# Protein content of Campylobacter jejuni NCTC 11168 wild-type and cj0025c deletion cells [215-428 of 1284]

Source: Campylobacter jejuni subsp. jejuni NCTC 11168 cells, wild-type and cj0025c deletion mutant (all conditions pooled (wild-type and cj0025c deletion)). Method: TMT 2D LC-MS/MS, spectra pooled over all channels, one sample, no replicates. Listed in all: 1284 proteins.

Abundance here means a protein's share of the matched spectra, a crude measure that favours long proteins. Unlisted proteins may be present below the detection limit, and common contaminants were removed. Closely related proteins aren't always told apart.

| gene name | accession | description | amount (%) |
| --- | --- | --- | --- |
| cmeC | Q0PBE5 | Outer membrane channel protein CmeC (Multidrug efflux system CmeABC) | 0.13 |
| Cj1013c | Q0P9N9 | Putative cytochrome C biogenesis protein | 0.13 |
| flhF | O52908 | Flagellar biosynthesis protein FlhF | 0.13 |
| Cj1516 | Q0P8A3 | Putative periplasmic oxidoreductase | 0.13 |
| Cj1394 | Q0P8L8 | Putative fumarate lyase | 0.13 |
| lysC | Q0PAT5 | Aspartokinase | 0.13 |
| pbpA | Q0PB07 | Penicillin-binding protein | 0.13 |
| rpmB | Q9PI58 | Large ribosomal subunit protein bL28 | 0.13 |
| hisJ | Q46125 | Probable histidine-binding protein | 0.13 |
| cmeB | Q0PBE4 | Inner membrane efflux transporter CmeB (Multidrug efflux system CmeABC) | 0.13 |
| Cj0019c | Q0PCA6 | Putative MCP-domain signal transduction protein | 0.12 |
| lysS | P41258 | Lysine--tRNA ligase | 0.12 |
| prs | Q9PP15 | Ribose-phosphate pyrophosphokinase | 0.12 |
| dapA | Q9PPB4 | 4-hydroxy-tetrahydrodipicolinate synthase | 0.12 |
| ackA | Q9PPL8 | Acetate kinase | 0.12 |
| purB | Q0PCA2 | Adenylosuccinate lyase | 0.12 |
| slyD | Q0PC22 | Peptidyl-prolyl cis-trans isomerase | 0.12 |
| luxS | Q9PN97 | S-ribosylhomocysteine lyase | 0.12 |
| gne | Q0P9C3 | UDP-GlcNAc/Glc 4-epimerase | 0.12 |
| ilvD | Q9PJ98 | Dihydroxy-acid dehydratase | 0.12 |
| ppk | Q9PMU0 | Polyphosphate kinase | 0.12 |
| Cj0426 | Q0PB84 | Putative ABC transporter ATP-binding protein | 0.12 |
| purA | Q9PMG4 | Adenylosuccinate synthetase | 0.12 |
| Cj1438c | Q0P8H6 | Putative sugar transferase | 0.12 |
| Cj0776c | Q0PAB4 | Putative periplasmic protein | 0.12 |
| ftn | Q46106 | Bacterial non-heme ferritin | 0.12 |
| napB | Q0PAA7 | Periplasmic nitrate reductase small subunit (Cytochrome C-type protein) | 0.12 |
| dnaE | Q9PPI9 | DNA polymerase III subunit alpha | 0.12 |
| gapA | Q0P8L1 | Glyceraldehyde 3-phosphate dehydrogenase | 0.12 |
| hisD | Q9PM77 | Histidinol dehydrogenase | 0.12 |
| Cj0005c | Q0PCC0 | Molydopterin containing oxidoreductase | 0.11 |
| nusA | Q0PB53 | Transcription termination factor | 0.11 |
| Cj1621 | Q0P807 | Putative periplasmic protein | 0.11 |
| ppa | Q9PHM9 | Inorganic pyrophosphatase | 0.11 |
| Cj0715 | Q0PAG4 | 5-hydroxyisourate hydrolase | 0.11 |
| nuoC | Q0P851 | NADH-quinone oxidoreductase | 0.11 |
| hypB | Q0PAP4 | Hydrogenase isoenzymes formation protein | 0.11 |
| fabG | Q0PB75 | 3-oxoacyl-[acyl-carrier protein] reductase | 0.11 |
| ciaB | Q0P9Y5 | CiaB protein | 0.11 |
| Cj0992c | Q0P9R0 | Oxygen-independent coproporphyrinogen III oxidase | 0.11 |
| glyS | Q0P922 | Glycyl-tRNA synthetase beta chain | 0.11 |
| amiA | Q0P8Y7 | N-acetylmuramoyl-L-alanine amidase | 0.11 |
| rplJ | Q9PI33 | Large ribosomal subunit protein uL10 | 0.11 |
| Cj0092 | Q0PC45 | Putative periplasmic protein | 0.11 |
| metB | Q0P7Q4 | Putative O-acetylhomoserine (Thiol)-lyase | 0.11 |
| gpmI | Q9PI71 | 2,3-bisphosphoglycerate-independent phosphoglycerate mutase | 0.11 |
| hemL | Q9PP70 | Glutamate-1-semialdehyde 2,1-aminomutase | 0.11 |
| rp10 | Q0P7U2 | 50S ribosomal protein L15 | 0.11 |
| cfbpA | Q0PBW4 | Putative iron-uptake ABC transport system,periplasmic iron-binding protein | 0.11 |
| rplU | Q0PC43 | Large ribosomal subunit protein bL21 | 0.11 |
| Cj0681 | Q0PAJ8 | Uncharacterized protein | 0.11 |
| Cj0089 | Q0PC48 | Putative lipoprotein | 0.11 |
| clpA | Q0P9E6 | ATP-dependent Clp protease ATP-binding subunit | 0.11 |
| livK | Q0P9N4 | Branched-chain amino-acid ABC transport system,periplasmic binding protein | 0.11 |
| nuoI | Q0P857 | NADH-quinone oxidoreductase subunit I | 0.11 |
| Cj0406c | Q0PBA4 | Putative lipoprotein | 0.11 |
| pheS | Q9PP34 | Phenylalanine--tRNA ligase alpha subunit | 0.11 |
| fdhB | Q0P8A8 | Putative formate dehydrogenase iron-sulfur subunit | 0.11 |
| greA | Q9PIK9 | Transcription elongation factor GreA | 0.11 |
| rpsH | Q9PLY5 | Small ribosomal subunit protein uS8 | 0.1 |
| rpsR | O69301 | Small ribosomal subunit protein bS18 | 0.1 |
| nrdB | Q0PBS3 | Ribonucleoside-diphosphate reductase beta chain | 0.1 |
| yidC | Q9PNX7 | Membrane protein insertase YidC | 0.1 |
| Cj1172c | Q9PNC3 | Probable transcriptional regulatory protein Cj1172c | 0.1 |
| Cj1584c | Q0P844 | Putative peptide ABC-transport system periplasmic peptide-binding protein | 0.1 |
| cbrR | Q0PAM5 | Two-component response regulator | 0.1 |
| Cj1720 | Q0P7R1 | Uncharacterized protein | 0.1 |
| ligA | Q0PAT1 | DNA ligase | 0.1 |
| accA | Q9PI62 | Acetyl-coenzyme A carboxylase carboxyl transferase subunit alpha | 0.1 |
| metG | Q9PP85 | Methionine--tRNA ligase | 0.1 |
| parB | Q9PJ25 | Probable chromosome-partitioning protein ParB | 0.1 |
| Cj0172c | Q0PBW7 | Putative saccharopine dehydrogenase | 0.1 |
| Cj1270c | Q0P8Y6 | Putative 2-nitropropane dioxygenase,oxidoreductase protein | 0.1 |
| Cj0703 | Q0PAH6 | DUF3972 domain-containing protein | 0.1 |
| aspB | Q0PAC8 | Aspartate aminotransferase | 0.1 |
| sdaA | Q0P804 | L-serine dehydratase | 0.1 |
| Cj0371 | Q9PID1 | UPF0323 lipoprotein Cj0371 | 0.099 |
| Cj1227c | Q0P929 | Putative two-component regulator | 0.099 |
| peb2 | Q0PAB2 | Major antigenic peptide PEB2 | 0.099 |
| rpsP | Q9PPJ7 | Small ribosomal subunit protein bS16 | 0.099 |
| rplW | Q0P7S6 | Large ribosomal subunit protein uL23 | 0.099 |
| spoT | Q0P8Y4 | Putative guanosine-3',5'-bis(Diphosphate) 3'-pyrophosphohydrolase | 0.099 |
| rplS | Q9PPJ3 | Large ribosomal subunit protein bL19 | 0.099 |
| Cj1427c | Q0P8I7 | GDP-D-glycero-alpha-D-manno-heptose dehydrogenase | 0.099 |
| pflA | Q0P863 | Paralysed flagellum protein | 0.099 |
| kdpB | Q0PAK1 | Potassium-transporting ATPase B chain | 0.098 |
| rlpA | Q9PHM1 | Endolytic peptidoglycan transglycosylase RlpA | 0.098 |
| infC | Q9PIS2 | Translation initiation factor IF-3 | 0.098 |
| tatA | Q9PNB9 | Sec-independent protein translocase protein TatA | 0.098 |
| Cj0131 | Q0PC06 | Putative peptidase M23 family protein | 0.096 |
| sodB | Q0PBW9 | Superoxide dismutase [Fe] | 0.096 |
| atpC | Q9PJ18 | ATP synthase epsilon chain | 0.096 |
| Cj1368 | Q0P8P1 | Putative radical SAM domain protein | 0.096 |
| hisS | Q9PPF4 | Histidine--tRNA ligase | 0.096 |
| cbpA | Q0P927 | Putative curved-DNA binding protein | 0.096 |
| Cj0983 | P45492 | Uncharacterized lipoprotein Cj0983 | 0.096 |
| argS | Q9PNC0 | Arginine--tRNA ligase | 0.094 |
| atpH | Q0PC33 | ATP synthase subunit delta | 0.094 |
| clpX | Q9PIM0 | ATP-dependent Clp protease ATP-binding subunit ClpX | 0.094 |
| Cj0716 | Q0PAG3 | Putative phospho-2-dehydro-3-deoxyheptonate aldolase | 0.094 |
| Cj1432c | Q0P8I2 | Putative sugar transferase | 0.093 |
| rpsQ | Q9PLY0 | Small ribosomal subunit protein uS17 | 0.093 |
| ribB | Q9PHU4 | 3,4-dihydroxy-2-butanone 4-phosphate synthase | 0.093 |
| carA | Q9PMG8 | Carbamoyl phosphate synthase small chain | 0.093 |
| pyrB | Q9PNJ6 | Aspartate carbamoyltransferase catalytic subunit | 0.091 |
| Cj1191c | Q0P965 | Putative PAS domain containing signal-transduction sensor protein | 0.091 |
| efp | Q9PHW3 | Elongation factor P | 0.091 |
| pglF | Q0P9D4 | UDP-N-acetyl-alpha-D-glucosamine C6 dehydratase | 0.091 |
| Cj0150c | Q0PBY7 | Aminotransferase | 0.091 |
| mfd | Q0P9G9 | Transcription-repair coupling factor | 0.091 |
| pgk | Q9PMQ5 | Phosphoglycerate kinase | 0.091 |
| purD | Q9PN47 | Phosphoribosylamine--glycine ligase | 0.091 |
| Cj0980 | Q0P9S2 | Putative peptidase | 0.089 |
| mnmG | Q9PNA7 | tRNA uridine 5-carboxymethylaminomethyl modification enzyme MnmG | 0.089 |
| rpsS | Q9PLX5 | Small ribosomal subunit protein uS19 | 0.088 |
| rplI | Q9PHK8 | Large ribosomal subunit protein bL9 | 0.088 |
| hisG | Q9PM78 | ATP phosphoribosyltransferase | 0.088 |
| rpmA | Q9PJ31 | Large ribosomal subunit protein bL27 | 0.088 |
| kpsE | Q0P8G9 | Capsule polysaccharide export system inner membrane protein | 0.088 |
| Cj0701 | Q0PAH8 | Putative protease | 0.086 |
| Cj1345c | Q0P8R4 | Putative periplasmic protein | 0.086 |
| flgR | Q0P9M8 | Sigma-54 associated transcriptional activator | 0.086 |
| Cj1609 | Q0P819 | Putative sulfate adenylyltransferase | 0.084 |
| serC | Q9PIH3 | Phosphoserine aminotransferase | 0.084 |
| purF | Q0PBU3 | Amidophosphoribosyltransferase | 0.084 |
| sdhA | Q0PB73 | Succinate dehydrogenase flavoprotein subunit | 0.084 |
| ftsZ | Q0PAI3 | Cell division protein ftsZ | 0.084 |
| clpP | P54413 | ATP-dependent Clp protease proteolytic subunit | 0.083 |
| hemA | Q9PHX2 | Glutamyl-tRNA reductase | 0.083 |
| Cj0036 | Q0PC90 | DUF2130 domain-containing protein | 0.083 |
| murE | O69290 | UDP-N-acetylmuramoyl-L-alanyl-D-glutamate--2,6-diaminopimelate ligase | 0.083 |
| pglE | Q0P9D3 | UDP-N-acetylbacillosamine transaminase | 0.083 |
| oorC | Q0PAX8 | OORC subunit of 2-oxoglutarate:acceptor oxidoreductase | 0.083 |
| dnaJ | O85213 | Chaperone protein DnaJ | 0.083 |
| Cj0807 | Q0PA83 | Putative oxidoreductase | 0.083 |
| hisC | Q9PII2 | Histidinol-phosphate aminotransferase | 0.083 |
| pyrC2 | Q0P961 | Putative dihydroorotase | 0.083 |
| Cj1289 | Q0P8W8 | Possible periplasmic protein | 0.083 |
| moeA2 | Q0P8A0 | Putative molybdopterin biosynthesis protein | 0.081 |
| Cj0554 | Q0PAW2 | DUF2891 domain-containing protein | 0.081 |
| uvrB | Q9PPM7 | UvrABC system protein B | 0.081 |
| accB | Q0P8W6 | Putative biotin carboxyl carrier protein of acetyl-CoA carboxylase | 0.081 |
| Cj0462 | Q0PB51 | Putative radical SAM domain protein | 0.081 |
| thyX | Q9PJ85 | Flavin-dependent thymidylate synthase | 0.081 |
| Cj1548c | Q0P877 | Putative NADP-dependent alcohol dehydrogenase | 0.081 |
| metE | Q9PN94 | 5-methyltetrahydropteroyltriglutamate--homocysteine methyltransferase | 0.081 |
| ccoP | Q0P8D0 | Cbb3-type cytochrome c oxidase subunit | 0.081 |
| ftsA | Q0PAI4 | Cell division protein ftsA | 0.081 |
| glmU | Q9PPA2 | Bifunctional protein GlmU | 0.081 |
| dapD | Q0P823 | 2,3,4,5-tetrahydropyridine-2,6-dicarboxylate N-succinyltransferase | 0.081 |
| fcl | Q0P8I6 | GDP-L-fucose synthetase | 0.081 |
| rpsU | Q9PID2 | Small ribosomal subunit protein bS21 | 0.081 |
| speA | Q0PAC6 | Arginine decarboxylase | 0.079 |
| Cj0034c | Q0PC92 | Putative periplasmic protein | 0.079 |
| mapA | P0C633 | Outer membrane lipoprotein MapA | 0.079 |
| ilvE | Q0PBN6 | Branched-chain amino acid aminotransferase | 0.077 |
| nuoD | Q9PM99 | NADH-quinone oxidoreductase subunit D | 0.077 |
| prfA | Q9PM63 | Peptide chain release factor 1 | 0.077 |
| pseA | Q0P8U1 | Pseudaminic acid biosynthesis PseA protein | 0.077 |
| motB | Q0PBH3 | Putative flagellar motor protein | 0.077 |
| ispG | Q9PPM1 | 4-hydroxy-3-methylbut-2-en-1-yl diphosphate synthase (flavodoxin) | 0.077 |
| Cj1725 | Q0P7Q6 | Putative periplasmic protein | 0.077 |
| Cj1099 | Q0P9F5 | Peptidase | 0.077 |
| Cj0463 | Q0PB50 | Zinc protease-like protein | 0.077 |
| cjeI | Q0P9K1 | Restriction modification enzyme | 0.076 |
| Cj0091 | Q0PC46 | Putative lipoprotein | 0.076 |
| thiG | Q9PNP6 | Thiazole synthase | 0.076 |
| dapE | Q0P9K4 | Succinyl-diaminopimelate desuccinylase | 0.076 |
| acsA | Q9PMD2 | Acetyl-coenzyme A synthetase | 0.076 |
| cfa | Q0P973 | Cyclopropane-fatty-acyl-phospholipid synthase | 0.076 |
| kdsA | Q9PIB8 | 2-dehydro-3-deoxyphosphooctonate aldolase | 0.076 |
| Cj0530 | Q0PAY6 | Putative periplasmic protein | 0.076 |
| argH | Q46104 | Argininosuccinate lyase | 0.076 |
| fabI | Q0P8L4 | Enoyl-[acyl-carrier-protein] reductase | 0.076 |
| cmeF | Q0P9L9 | Integral membrane component of efflux system (Multidrug efflux system CmeDEF) | 0.076 |
| Cj0075c | Q0PC60 | Putative oxidoreductase iron-sulfur subunit | 0.076 |
| Cj0124c | Q0PC13 | Putative membrane protein | 0.074 |
| rpmI | Q9PIQ1 | Large ribosomal subunit protein bL35 | 0.074 |
| glcD | Q0P943 | Putative glycolate oxidase subunit D | 0.074 |
| Cj1249 | Q0P907 | Uncharacterized protein | 0.074 |
| miaB | Q0PB55 | tRNA-2-methylthio-N(6)-dimethylallyladenosine synthase | 0.074 |
| Cj0073c | Q0PC62 | LUD domain-containing protein | 0.074 |
| Cj0906c | Q0P9Z2 | Putative periplasmic protein | 0.074 |
| pbpC | Q0PAL6 | Penicillin-binding protein | 0.072 |
| murA | Q9PP65 | UDP-N-acetylglucosamine 1-carboxyvinyltransferase | 0.072 |
| Cj0833c | Q0PA57 | Putative oxidoreductase | 0.072 |
| Cj0725c | Q0PAF4 | Molybdopterin biosynthesis protein | 0.072 |
| Cj1507c | Q0P8B1 | Putative regulatory protein | 0.072 |
| dnaX | Q0P999 | Putative DNA polymerase III subunit gamma | 0.072 |
| gltD | Q0PCB6 | Glutamate synthase (NADPH) small subunit | 0.072 |
| hldE | Q6TG09 | Bifunctional protein HldE | 0.072 |
| aroA | P0C630 | 3-phosphoshikimate 1-carboxyvinyltransferase | 0.072 |
| fdhD | Q0P8B0 | FdhD protein | 0.072 |
| Cj0930 | Q0P9W9 | Putative GTP-binding protein | 0.072 |
| Cj1089c | Q0P9G5 | GGDEF domain-containing protein | 0.071 |
| Cj0604 | Q0PAR3 | Putative polyphosphate kinase | 0.071 |
| acpP | Q9PI64 | Acyl carrier protein | 0.071 |
| fliG | Q0PBJ0 | Flagellar motor switch protein | 0.071 |
| fliH | Q0PBI9 | Putative flagellar assembly protein | 0.071 |
| rpsT | Q9PM64 | Small ribosomal subunit protein bS20 | 0.071 |
| pyrH | Q9PN24 | Uridylate kinase | 0.069 |
| Cj0805 | Q0PA85 | Putative zinc protease | 0.069 |
| der | Q9PIB6 | GTPase Der | 0.069 |
| cysS | Q9PPB8 | Cysteine--tRNA ligase | 0.069 |
| proA | P53000 | Gamma-glutamyl phosphate reductase | 0.069 |
| rplR | Q9PLY7 | Large ribosomal subunit protein uL18 | 0.069 |
| Cj0772c | Q0PAB8 | Putative NLPA family lipoprotein | 0.069 |
| pbpB | Q0PAZ1 | Putative penicillin-binding protein | 0.069 |
| accD | Q0PC10 | Acetyl-coenzyme A carboxylase carboxyl transferase subunit beta | 0.067 |
| Cj1041c | Q0P9L1 | Putative periplasmic ATP/GTP-binding protein | 0.067 |
| Cj0800c | Q0PA90 | Putative ATPase | 0.067 |
| murC | Q9PNN7 | UDP-N-acetylmuramate--L-alanine ligase | 0.067 |
| rpsF | Q9ZAH3 | Small ribosomal subunit protein bS6 | 0.067 |
| Cj0063c | Q0PC70 | Putative ATP-binding protein | 0.067 |